== A0A0D9SD81 (Heat shock protein family A (Hsp70) member 1B) in Chlorocebus sabaeus ==

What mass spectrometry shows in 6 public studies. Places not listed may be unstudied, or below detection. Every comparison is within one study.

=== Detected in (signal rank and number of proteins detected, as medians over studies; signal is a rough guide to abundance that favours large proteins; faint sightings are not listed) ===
COS-7 cells — #78 of 7900 (1 study)
Vero E6 cells (Chlorocebus sabaeus with Severe acute respiratory syndrome coronavirus 2) — #68 of 1600 (5 studies, 47 to 460)
Vero E6 cells — #400 of 5100 (2 studies, 48 to 740)

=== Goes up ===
SARS-CoV-2 infection (24 h) vs mock — Vero E6 African green monkey kidney cells — 1.3× (n=3)